# ADK2 – Note:Similar to ADK2 GTP:AMP phosphotransferase, mitochondrial (Saccharomyces cerevisiae), Yarrowia lipolytica [YALI_ATCC20460_F011130.1]

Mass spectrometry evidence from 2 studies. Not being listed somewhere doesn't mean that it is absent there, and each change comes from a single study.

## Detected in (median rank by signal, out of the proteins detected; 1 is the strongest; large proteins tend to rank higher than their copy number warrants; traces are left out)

cultured cells [no. 990 of 4300 (2 studies, 850 to 1100)]

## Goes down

29 h vs 8 h — Yarrowia lipolytica W29 cells in a time-course culture — 1.7× (n=2)
50 h vs 8 h — Yarrowia lipolytica W29 cells in a time-course culture — 1.6× (n=3)